**Protein FAM171B (Fam171b) in Mus musculus**

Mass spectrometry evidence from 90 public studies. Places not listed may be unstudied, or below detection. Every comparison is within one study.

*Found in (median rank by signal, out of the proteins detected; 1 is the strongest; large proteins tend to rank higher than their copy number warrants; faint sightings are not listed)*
- dentate gyrus — #1000 of 4700 (1 study)
- cortical neurons — #2100 of 6900 (3 studies, 1200 to 2700)
- primary neurons — #2700 of 9200 (1 study)
- olfactory bulb — #1800 of 3600 (1 study)
- cultured hippocampal neurons — #2100 of 4400 (1 study)
- prefrontal cortex — #2500 of 6200 (3 studies, 2400 to 2600)
- corpus callosum — #2400 of 5100 (2 studies, 1600 to 3200)
- retina — #2400 of 4800 (3 studies, 790 to 3000)
- thalamus — #3300 of 8800 (1 study)
- cerebral cortex — #2700 of 5600 (10 studies, middle half 2200 to 3100)
- hippocampus — #2600 of 5300 (20 studies, middle half 2300 to 3300)
- brain — #2800 of 6000 (24 studies, middle half 2500 to 3600)
- cortex — #2900 of 6700 (1 study)
- striatum — #2700 of 5700 (5 studies, 2300 to 3400)
- nucleus accumbens — #2700 of 5400 (1 study)
- frontal cortex — #2400 of 4200 (1 study)
- hippocampal neurons — #3500 of 7300 (2 studies, 3300 to 3700)
- liver — #4000 of 8000 (2 studies, 1600 to 6400)
- hypothalamus — #3800 of 6700 (4 studies, 3300 to 4200)
- bone marrow — #3900 of 6200 (1 study)
- kidney — #6600 of 11000 (1 study)

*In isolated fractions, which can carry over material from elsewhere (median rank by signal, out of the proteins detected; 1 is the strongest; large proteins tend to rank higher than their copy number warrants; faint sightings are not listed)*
- brain, membranes — #950 of 4300 (2 studies, 900 to 990)
- cerebral cortex, synaptoneurosomes — #2000 of 8600 (1 study)
- striatum, synaptosomes — #2200 of 7800 (1 study)

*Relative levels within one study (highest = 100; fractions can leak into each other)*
- brain 100, kidney 16, liver 12
- brain 100, liver 26, kidney 24
- spleen 100, bone marrow 79, brain 37

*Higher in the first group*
- 4 weeks vs 1 week of age [brain of C57BL/6J mice]: 1.5-fold (n=9)
- pexidartinib (PLX3397) microglia depletion vs untreated control [cerebrospinal fluid of 3-month-old C57BL/6J mice]: 2.8-fold (n=9)

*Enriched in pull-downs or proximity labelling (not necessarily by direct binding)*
- astrocyte TurboID pull-down vs tdTomato control pull-down, both PBS-injected [streptavidin pull-downs of biotinylated proteins from cortex of adult mice with astrocyte-specific AAV expression]: 3.1-fold (n=3)
- astrocyte TurboID pull-down vs tdTomato control pull-down, both LPS-injected [streptavidin pull-downs of biotinylated proteins from cortex of adult mice with astrocyte-specific AAV expression]: 4-fold (n=3)
- astrocyte TurboID endfoot pull-down vs tdTomato control pull-down, both LPS-injected [streptavidin pull-downs of biotinylated proteins from isolated cortical blood vessels of adult mice with astrocyte-specific AAV expression]: quantified only in TurboID LPS (n=3)
- Nex-TurboID vs wild type without TurboID [streptavidin pull-downs of biotinylated proteins from brain of adult mice]: 2.8-fold (n=3)
- TH-Cre;Rosa26-TurboID biotinylated-protein pull-down vs wild-type without TurboID [streptavidin pull-downs from brainstem of adult mice]: quantified only in TurboID mice (n=3)
- BIN1 isoform 1-TurboID vs cytosolic TurboID proximity labeling [streptavidin pull-downs of TurboID-biotinylated proteins from hippocampus-cortex of adult C57BL/6J mice expressing TurboID in neurons after 5 days of biotin in drinking water]: 2-fold (n=9)
- Anxa1-Cre APEX2 pull-down vs Cre-negative control, Lrrk2 G2019S vehicle [streptavidin pull-downs of APEX2-biotinylated proteins from the striatum of adult mice with Anxa1-Cre-targeted dopamine axons]: quantified only in G2019S vehicle (n=3)

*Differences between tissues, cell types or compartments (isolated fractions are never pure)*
- cerebellum vs hippocampus, males [Mus musculus synaptic membranes]: 4.2-fold lower (n=4)
- kidney vs brain [Mus musculus]: 6.5-fold lower (n=2)
- kidney vs brain [Mus musculus]: 4.2-fold lower (n=2)
- liver vs brain [Mus musculus]: 8.1-fold lower (n=2)
- liver vs brain [Mus musculus]: 3.8-fold lower (n=2)

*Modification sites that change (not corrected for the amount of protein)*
- S405 phosphorylation (Q14CH0): TrkC D240A;D242A knock-in vs wild type [cortex of 4-6 week-old mice]: 1.7-fold lower (n=4)
- S436 phosphorylation (Q14CH0): high KCl (56 mM, 5 min) vs low KCl (5.6 mM, 5 min) [cultured hippocampal neurons from mouse embryos (DIV21)]: 1.4-fold lower (n=4)
- S501 phosphorylation (Q14CH0): high KCl (56 mM, 5 min) vs low KCl (5.6 mM, 5 min) [cultured hippocampal neurons from mouse embryos (DIV21)]: 1.8-fold lower (n=4)
- T584 phosphorylation (Q14CH0): TrkC D240A;D242A knock-in vs wild type [hippocampus of 4-week-old mice]: 1.5-fold higher (n=4)
- T723 phosphorylation (Q14CH0): TrkC D240A;D242A knock-in vs wild type [hippocampus of 4-week-old mice]: 1.4-fold higher (n=4)